# mnmE, tRNA modification GTPase MnmE in Clostridioides difficile [Q181S7]

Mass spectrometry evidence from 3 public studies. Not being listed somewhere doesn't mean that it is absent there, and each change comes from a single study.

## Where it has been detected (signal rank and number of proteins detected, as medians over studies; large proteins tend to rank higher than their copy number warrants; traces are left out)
cultured cells (Clostridioides difficile with Agathobacter rectalis) [rank 660 of 1700 (1 study)]
cultured cells [rank 780 of 1700 (2 studies, 610 to 940)]

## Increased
spores vs vegetative cells — spores of Clostridioides difficile 630 vs vegetative cells of Clostridioides difficile 630 grown in culture — 5.8× (n=3)